## Os04g0321700 (OSJNBb0062H02.3 protein), Oryza sativa

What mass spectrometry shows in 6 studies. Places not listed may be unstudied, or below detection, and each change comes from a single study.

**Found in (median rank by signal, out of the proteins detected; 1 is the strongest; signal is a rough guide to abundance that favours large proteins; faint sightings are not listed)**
shoot  rank 1100 of 4300 (1 study)
shoot (Oryza sativa with Rhizoctonia solani)  rank 1100 of 4300 (1 study)
seedling  rank 1200 of 4200 (1 study)
leaf  rank 3000 of 7700 (4 studies, 1700 to 3600)